== HSPA8 (Heat shock cognate 71 kDa protein), Equus caballus ==

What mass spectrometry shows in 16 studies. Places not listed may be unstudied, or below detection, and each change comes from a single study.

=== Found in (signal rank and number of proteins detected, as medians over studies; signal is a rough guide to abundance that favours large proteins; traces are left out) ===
- conceptus: no. 4 of 730 (1 study)
- myofibroblasts: no. 11 of 3200 (1 study)
- yolk sac fluid: no. 5 of 660 (1 study)
- uterine fluid: no. 4 of 360 (1 study)
- common digital extensor tendon: no. 39 of 3800 (1 study)
- superficial digital flexor tendon: no. 47 of 4600 (1 study)
- deep digital flexor tendon: no. 47 of 3900 (1 study)
- right ventricle: no. 59 of 4600 (1 study)
- left ventricle: no. 54 of 3600 (2 studies, 50 to 57)
- articular cartilage: no. 57 of 3000 (1 study)
- right atrium: no. 68 of 3900 (2 studies, 61 to 75)
- left atrium: no. 72 of 3100 (3 studies, 60 to 89)
- endometrium: no. 68 of 2000 (1 study)
- synovial fluid: no. 66 of 670 (1 study)
- dental pulp: no. 110 of 880 (1 study)
- seminal plasma: no. 170 of 550 (1 study)
- gluteal muscle: no. 200 of 310 (1 study)

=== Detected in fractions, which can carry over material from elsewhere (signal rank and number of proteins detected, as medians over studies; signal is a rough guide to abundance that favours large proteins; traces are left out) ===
- endometrial mesenchymal stem cells, culture medium: no. 13 of 230 (1 study)
- uterine fluid, extracellular vesicles: no. 34 of 950 (1 study)
- myofibroblasts, culture medium: no. 37 of 610 (1 study)
- co-culture, culture medium: no. 46 of 600 (1 study)
- superficial digital flexor tendon, interfascicular matrix: no. 49 of 370 (1 study)
- superficial digital flexor tendon, fascicles: no. 54 of 230 (1 study)
- blood plasma, depleted of abundant proteins: no. 220 of 930 (1 study)